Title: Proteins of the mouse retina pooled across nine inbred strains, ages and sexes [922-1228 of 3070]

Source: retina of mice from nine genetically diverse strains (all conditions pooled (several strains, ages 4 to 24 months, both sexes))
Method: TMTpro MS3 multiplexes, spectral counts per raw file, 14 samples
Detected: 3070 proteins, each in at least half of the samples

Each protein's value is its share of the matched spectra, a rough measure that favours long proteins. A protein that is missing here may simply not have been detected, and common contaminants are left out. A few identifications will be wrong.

Gene name	Description	Abundance (%)
Bud31	Protein BUD31 homolog	0.032
Cnrip1	CB1 cannabinoid receptor-interacting protein 1	0.032
Bdh1	D-beta-hydroxybutyrate dehydrogenase, mitochondrial	0.032
Tra2b	Transformer-2 protein homolog beta	0.031
Thyn1	Thymocyte nuclear protein 1	0.031
Tsnax	Translin-associated protein X	0.031
Rpn2	Dolichyl-diphosphooligosaccharide--protein glycosyltransferase subunit 2	0.031
Thumpd1	THUMP domain-containing protein 1	0.031
Sec31a	Protein transport protein Sec31A	0.031
Cacna2d2	Voltage-dependent calcium channel subunit alpha-2/delta-2	0.031
Mapk3	Mitogen-activated protein kinase 3	0.031
Itpa	Inosine triphosphate pyrophosphatase	0.031
Dnajc5	DnaJ homolog subfamily C member 5	0.031
Rps12	Small ribosomal subunit protein eS12	0.031
Ndufa12	NADH dehydrogenase [ubiquinone] 1 alpha subcomplex subunit 12	0.031
Enoph1	Enolase-phosphatase E1	0.031
Apeh	Acylamino-acid-releasing enzyme	0.031
Grhpr	Glyoxylate reductase/hydroxypyruvate reductase	0.031
Uggt1	UDP-glucose:glycoprotein glucosyltransferase 1	0.031
Lgalsl	Galectin-related protein	0.031
Sf1	Splicing factor 1	0.031
Pspc1	Paraspeckle component 1	0.031
Atp6v1f	V-type proton ATPase subunit F	0.031
Nudt21	Cleavage and polyadenylation specificity factor subunit 5	0.031
Gsn	Gelsolin	0.031
Prepl	Prolyl endopeptidase-like	0.031
Ap1g1	AP-1 complex subunit gamma-1	0.031
Syncrip	Heterogeneous nuclear ribonucleoprotein Q	0.031
Ubxn6	UBX domain-containing protein 6	0.031
Cdipt	CDP-diacylglycerol--inositol 3-phosphatidyltransferase	0.031
Aip	AH receptor-interacting protein	0.031
Vps26b	Vacuolar protein sorting-associated protein 26B	0.03
Rbbp9	Serine hydrolase RBBP9	0.03
Uba3	NEDD8-activating enzyme E1 catalytic subunit	0.03
Rpl35a	Large ribosomal subunit protein eL33	0.03
Anxa7	Annexin A7	0.03
Gart	Trifunctional purine biosynthetic protein adenosine-3	0.03
Nudc	Nuclear migration protein nudC	0.03
Map2k1	Dual specificity mitogen-activated protein kinase kinase 1	0.03
Madd	MAP kinase-activating death domain protein	0.03
Rpl18	Large ribosomal subunit protein eL18	0.03
Sar1a	Small COPII coat GTPase SAR1A	0.03
Tcea1	Transcription elongation factor A protein 1	0.03
Psmd6	26S proteasome non-ATPase regulatory subunit 6	0.03
Pdhx	Pyruvate dehydrogenase protein X component, mitochondrial	0.03
Rps14	Small ribosomal subunit protein uS11	0.03
Tpr	Nucleoprotein TPR	0.03
Uqcrq	Cytochrome b-c1 complex subunit 8	0.03
Rhoa	Transforming protein RhoA	0.03
Prpsap2	Phosphoribosyl pyrophosphate synthase-associated protein 2	0.03
Rplp0	Large ribosomal subunit protein uL10	0.03
Eif3l	Eukaryotic translation initiation factor 3 subunit L	0.03
Slc2a3	Solute carrier family 2, facilitated glucose transporter member 3	0.03
Cend1	Cell cycle exit and neuronal differentiation protein 1	0.03
Bbs1	BBSome complex member BBS1	0.03
Septin3	Neuronal-specific septin-3	0.03
Ranbp3	Ran-binding protein 3	0.03
Ndufs7	NADH dehydrogenase [ubiquinone] iron-sulfur protein 7, mitochondrial	0.03
Cpt1a	Carnitine O-palmitoyltransferase 1, liver isoform	0.03
Ccar1	Cell division cycle and apoptosis regulator protein 1	0.03
Asrgl1	Isoaspartyl peptidase/L-asparaginase	0.029
Hdhd2	Haloacid dehalogenase-like hydrolase domain-containing protein 2	0.029
Sfxn5	Sideroflexin-5	0.029
Ddx46	Probable ATP-dependent RNA helicase DDX46	0.029
Marchf5	E3 ubiquitin-protein ligase MARCHF5	0.029
Rpl8	Large ribosomal subunit protein uL2	0.029
Cdc5l	Cell division cycle 5-like protein	0.029
Caskin1	Caskin-1	0.029
Adss1	Adenylosuccinate synthetase isozyme 1	0.029
Rpl34	Large ribosomal subunit protein eL34	0.029
Septin2	Septin-2	0.029
Ppp2r2a	Serine/threonine-protein phosphatase 2A 55 kDa regulatory subunit B alpha isoform	0.029
Wars1	Tryptophan--tRNA ligase, cytoplasmic	0.029
Alkbh5	RNA demethylase ALKBH5	0.029
Lancl1	Glutathione S-transferase LANCL1	0.029
Tdrd7	Tudor domain-containing protein 7	0.029
Actr2	Actin-related protein 2	0.029
Kif5c	Kinesin heavy chain isoform 5C	0.029
Cul4a	Cullin-4A	0.029
Ndrg3	Protein NDRG3	0.029
As3mt	Arsenite methyltransferase	0.029
Slc6a9	Sodium- and chloride-dependent glycine transporter 1	0.029
Bzw2	eIF5-mimic protein 1	0.029
Cask	Peripheral plasma membrane protein CASK	0.029
Ppp5c	Serine/threonine-protein phosphatase 5	0.028
Cyb5r1	NADH-cytochrome b5 reductase 1	0.028
Hint1	Adenosine 5'-monophosphoramidase HINT1	0.028
Abhd12	Lysophosphatidylserine lipase ABHD12	0.028
Lars1	Leucine--tRNA ligase, cytoplasmic	0.028
Sh3glb2	Endophilin-B2	0.028
Akr1e2	1,5-anhydro-D-fructose reductase	0.028
Myl6	Myosin light polypeptide 6	0.028
Slc1a2	Excitatory amino acid transporter 2	0.028
Rpl21	Large ribosomal subunit protein eL21	0.028
Fkbp3	Peptidyl-prolyl cis-trans isomerase FKBP3	0.028
Nap1l4	Nucleosome assembly protein 1-like 4	0.028
Bbs4	BBSome complex member BBS4	0.028
Uqcrh	Cytochrome b-c1 complex subunit 6, mitochondrial	0.028
Smarca2	SWI/SNF-related matrix-associated actin-dependent regulator of chromatin subfamily A member 2	0.028
Glyr1	Cytokine-like nuclear factor N-PAC	0.028
RTRAF	RNA transcription, translation and transport factor protein	0.028
Rab3a	Ras-related protein Rab-3A	0.028
Acaca	Acetyl-CoA carboxylase 1	0.028
Cdh2	Cadherin-2	0.028
Atp6v1g2	V-type proton ATPase subunit G 2	0.028
Alyref	THO complex subunit 4	0.028
Slc38a3	Sodium-coupled neutral amino acid transporter 3	0.028
Pafah1b3	Platelet-activating factor acetylhydrolase IB subunit alpha1	0.028
Prdx3	Thioredoxin-dependent peroxide reductase, mitochondrial	0.028
Hsd17b4	Peroxisomal multifunctional enzyme type 2	0.028
Xpo5	Exportin-5	0.028
Coro1b	Coronin-1B	0.028
Ubap2l	Ubiquitin-associated protein 2-like	0.028
Tuba4a	Tubulin alpha-4A chain	0.028
Ddx19a	ATP-dependent RNA helicase DDX19A	0.028
Vars1	Valine--tRNA ligase	0.028
Rpl38	Large ribosomal subunit protein eL38	0.028
Arcn1	Coatomer subunit delta	0.028
Rpl30	Large ribosomal subunit protein eL30	0.028
Fhl1	Four and a half LIM domains protein 1	0.027
Ap2s1	AP-2 complex subunit sigma	0.027
Adk	Adenosine kinase	0.027
Aldh9a1	4-trimethylaminobutyraldehyde dehydrogenase	0.027
Tiprl	TIP41-like protein	0.027
Psmc1	26S proteasome regulatory subunit 4	0.027
Ncam2	Neural cell adhesion molecule 2	0.027
Grb2	Growth factor receptor-bound protein 2	0.027
RtcA	RNA 3'-terminal phosphate cyclase	0.027
Sec14l2	SEC14-like protein 2	0.027
Sgta	Small glutamine-rich tetratricopeptide repeat-containing protein alpha	0.027
Rps10	Small ribosomal subunit protein eS10	0.027
Sntb1	Beta-1-syntrophin	0.027
Usp14	Ubiquitin carboxyl-terminal hydrolase 14	0.027
Psmb2	Proteasome subunit beta type-2	0.027
Ddx42	ATP-dependent RNA helicase DDX42	0.027
Smchd1	Structural maintenance of chromosomes flexible hinge domain-containing protein 1	0.027
Arpc3	Actin-related protein 2/3 complex subunit 3	0.027
Eif4g1	Eukaryotic translation initiation factor 4 gamma 1	0.027
Acaa1a	3-ketoacyl-CoA thiolase A, peroxisomal	0.027
Adprs	ADP-ribosylhydrolase ARH3	0.027
Dnpep	Aspartyl aminopeptidase	0.027
Hdac1	Histone deacetylase 1	0.027
Hnrnph3	Heterogeneous nuclear ribonucleoprotein H3	0.027
Cox6b1	Cytochrome c oxidase subunit 6B1	0.027
Pea15	Astrocytic phosphoprotein PEA-15	0.027
Tmx1	Thioredoxin-related transmembrane protein 1	0.027
Pcp4	Calmodulin regulator protein PCP4	0.027
Sarnp	SAP domain-containing ribonucleoprotein	0.027
Nif3l1	NIF3-like protein 1	0.027
Mtarc2	Mitochondrial amidoxime reducing component 2	0.027
Lypla2	Acyl-protein thioesterase 2	0.027
Lman1	Protein ERGIC-53	0.027
Rpl10	Large ribosomal subunit protein uL16	0.027
Eif2s2	Eukaryotic translation initiation factor 2 subunit 2	0.027
Cnn3	Calponin-3	0.027
Tagln2	Transgelin-2	0.027
Atp5pf	ATP synthase peripheral stalk subunit F6, mitochondrial	0.027
Eif4a1	Eukaryotic initiation factor 4A-I	0.027
Suclg1	Succinate--CoA ligase [ADP/GDP-forming] subunit alpha, mitochondrial	0.027
Get3	ATPase GET3	0.027
Nf1	Neurofibromin	0.027
Relch	RAB11-binding protein RELCH	0.027
Rpl9	Large ribosomal subunit protein uL6	0.027
Acadm	Medium-chain specific acyl-CoA dehydrogenase, mitochondrial	0.027
Eif3i	Eukaryotic translation initiation factor 3 subunit I	0.026
Ephx2	Bifunctional epoxide hydrolase 2	0.026
Vat1	Synaptic vesicle membrane protein VAT-1 homolog	0.026
Rpl23	Large ribosomal subunit protein uL14	0.026
Usp39	Ubiquitin carboxyl-terminal hydrolase 39	0.026
Cyrib	CYFIP-related Rac1 interactor B	0.026
Gtf3c3	General transcription factor IIIC, polypeptide 3	0.026
Slc4a7	Sodium bicarbonate cotransporter 3	0.026
Pdcd6	Programmed cell death protein 6	0.026
Nop58	Nucleolar protein 58	0.026
Bub3	Mitotic checkpoint protein BUB3	0.026
Rgs9bp	Regulator of G-protein signaling 9-binding protein	0.026
Rcc2	Protein RCC2	0.026
Eif3e	Eukaryotic translation initiation factor 3 subunit E	0.026
Lgals1	Galectin-1	0.026
Eif3d	Eukaryotic translation initiation factor 3 subunit D	0.026
Txnrd1	Thioredoxin reductase 1, cytoplasmic	0.026
Tpp2	Tripeptidyl-peptidase 2	0.026
Hgs	Hepatocyte growth factor-regulated tyrosine kinase substrate	0.026
Gap43	Neuromodulin	0.026
Strap	Serine-threonine kinase receptor-associated protein	0.026
Sar1b	Small COPII coat GTPase SAR1B	0.026
Magoh	Protein mago nashi homolog	0.026
Arrb1	Beta-arrestin-1	0.026
Abhd10	Palmitoyl-protein thioesterase ABHD10, mitochondrial	0.026
Tpm4	Tropomyosin alpha-4 chain	0.026
Gprin1	G protein-regulated inducer of neurite outgrowth 1	0.026
Nomo1	BOS complex subunit NOMO1	0.026
Tjp1	Tight junction protein 1	0.026
Afdn	Afadin	0.026
Ncbp1	Nuclear cap-binding protein subunit 1	0.025
Ube2v2	Ubiquitin-conjugating enzyme E2 variant 2	0.025
Nrcam	Neuronal cell adhesion molecule	0.025
Cenpv	Centromere protein V	0.025
Hnrnph2	Heterogeneous nuclear ribonucleoprotein H2	0.025
Msi1	RNA-binding protein Musashi homolog 1	0.025
Ndufs6	NADH dehydrogenase [ubiquinone] iron-sulfur protein 6, mitochondrial	0.025
Rps27a	Ubiquitin-ribosomal protein eS31 fusion protein	0.025
Eps15l1	Epidermal growth factor receptor substrate 15-like 1	0.025
Nipsnap1	Protein NipSnap homolog 1	0.025
Tln1	Talin-1	0.025
Nucb1	Nucleobindin-1	0.025
Rprd1b	Regulation of nuclear pre-mRNA domain-containing protein 1B	0.025
Crk	Adapter molecule crk	0.025
Dctn3	Dynactin subunit 3	0.025
Mxra7	Matrix-remodeling-associated protein 7	0.025
Eif3b	Eukaryotic translation initiation factor 3 subunit B	0.025
Pip4k2b	Phosphatidylinositol 5-phosphate 4-kinase type-2 beta	0.025
Ppp2r5e	Serine/threonine-protein phosphatase 2A 56 kDa regulatory subunit epsilon isoform	0.025
Atp5f1e	ATP synthase F(1) complex subunit epsilon, mitochondrial	0.025
Hcn1	Potassium/sodium hyperpolarization-activated cyclic nucleotide-gated channel 1	0.025
Ttyh1	Protein tweety homolog 1	0.025
Smim40	Small integral membrane protein 40	0.025
Cnbp	CCHC-type zinc finger nucleic acid binding protein	0.025
Stag2	Cohesin subunit SA-2	0.025
Rpl32	Large ribosomal subunit protein eL32	0.025
Dlg1	Disks large homolog 1	0.025
Sugp2	SURP and G-patch domain-containing protein 2	0.025
Gmfb	Glia maturation factor beta	0.025
Hsph1	Heat shock protein 105 kDa	0.025
Rps15a	Small ribosomal subunit protein uS8	0.025
Hadhb	Trifunctional enzyme subunit beta, mitochondrial	0.025
Camk2g	Calcium/calmodulin-dependent protein kinase type II subunit gamma	0.025
Abcf1	ATP-binding cassette sub-family F member 1	0.025
Rplp2	Large ribosomal subunit protein P2	0.025
Ybx3	Y-box-binding protein 3	0.025
Cds1	Phosphatidate cytidylyltransferase 1	0.024
Sart3	Spliceosome associated factor 3, U4/U6 recycling protein	0.024
Prkce	Protein kinase C epsilon type	0.024
Lrba	Lipopolysaccharide-responsive and beige-like anchor protein	0.024
Sptbn2	Spectrin beta chain	0.024
Ctsb	Cathepsin B	0.024
Rpl23a	Large ribosomal subunit protein uL23	0.024
Map7	Ensconsin	0.024
Plxnb2	Plexin-B2	0.024
Ndufb5	NADH dehydrogenase [ubiquinone] 1 beta subcomplex subunit 5, mitochondrial	0.024
Mtch2	Mitochondrial carrier homolog 2	0.024
Arl6	ADP-ribosylation factor-like protein 6	0.024
Acyp2	Acylphosphatase-2	0.024
Ccdc177	Coiled-coil domain-containing protein 177	0.024
Rad21	Double-strand-break repair protein rad21 homolog	0.024
Nherf1	Na(+)/H(+) exchange regulatory cofactor NHE-RF1	0.024
Ano2	Anoctamin-2	0.024
Rps28	Small ribosomal subunit protein eS28	0.024
Pcyox1	Prenylcysteine oxidase 1	0.024
Psmd8	26S proteasome non-ATPase regulatory subunit 8	0.024
Pcbp2	Poly(rC)-binding protein 2	0.024
Vcl	Vinculin	0.024
Eif5	Eukaryotic translation initiation factor 5	0.024
Mtx2	Metaxin-2	0.024
Syne1	Nesprin-1	0.024
Ranbp2	E3 SUMO-protein ligase RanBP2	0.024
Ivd	Isovaleryl-CoA dehydrogenase, mitochondrial	0.024
Hmgn5	High mobility group nucleosome-binding domain-containing protein 5	0.024
Necap1	Adaptin ear-binding coat-associated protein 1	0.024
Drg2	Developmentally-regulated GTP-binding protein 2	0.024
Stoml2	Stomatin-like protein 2, mitochondrial	0.024
Nxf1	Nuclear RNA export factor 1	0.024
Apoa1	Apolipoprotein A-I	0.024
Supt5h	Transcription elongation factor SPT5	0.024
Gstt1	Glutathione S-transferase theta-1	0.024
Rbm8a	RNA-binding protein 8A	0.024
Asah1	Acid ceramidase	0.024
Pank4	4'-phosphopantetheine phosphatase	0.024
Psmd4	26S proteasome non-ATPase regulatory subunit 4	0.024
Tmed10	Transmembrane emp24 domain-containing protein 10	0.024
Fabp5	Fatty acid-binding protein 5	0.024
Hdgfl2	Hepatoma-derived growth factor-related protein 2	0.024
Rps17	Small ribosomal subunit protein eS17	0.024
Lsamp	Limbic system-associated membrane protein	0.024
Rab5c	Ras-related protein Rab-5C	0.024
Hpf1	Histone PARylation factor 1	0.024
Pclo	Protein piccolo	0.024
Rpl29	Large ribosomal subunit protein eL29	0.024
Pfkfb2	6-phosphofructo-2-kinase/fructose-2,6-bisphosphatase 2	0.024
Dnaja1	DnaJ homolog subfamily A member 1	0.024
Fahd2a	Oxaloacetate tautomerase Fahd2a, mitochondrial	0.023
Ttr	Transthyretin	0.023
Atp5mg	ATP synthase F(0) complex subunit g, mitochondrial	0.023
Crx	Cone-rod homeobox protein	0.023
Hagh	Hydroxyacylglutathione hydrolase, mitochondrial	0.023
Vamp2	Vesicle-associated membrane protein 2	0.023
Csnk2b	Casein kinase II subunit beta	0.023
Ndufa13	NADH dehydrogenase [ubiquinone] 1 alpha subcomplex subunit 13	0.023
Rnpep	Aminopeptidase B	0.023
Rps24	Small ribosomal subunit protein eS24	0.023
Syn2	Synapsin-2	0.023
Rala	Ras-related protein Ral-A	0.023
Sri	Sorcin	0.023
Dazap1	DAZ-associated protein 1	0.023
Polr2b	DNA-directed RNA polymerase II subunit RPB2	0.023
Znf385a	Zinc finger protein 385A	0.023
Mat2a	S-adenosylmethionine synthase isoform type-2	0.023
Serpina3k	Serine protease inhibitor A3K	0.023
Hbb-b2	Hemoglobin subunit beta-2	0.023
Hnrnpdl	Heterogeneous nuclear ribonucleoprotein D-like	0.023
Stub1	E3 ubiquitin-protein ligase CHIP	0.023
Ublcp1	Ubiquitin-like domain-containing CTD phosphatase 1	0.023
Pak2	Serine/threonine-protein kinase PAK 2	0.023
Gtpbp1	GTP-binding protein 1	0.023
Elmod2	ELMO domain-containing protein 2	0.023
Rbmx	RNA-binding motif protein, X chromosome	0.023
Cryba4	Beta-crystallin A4	0.023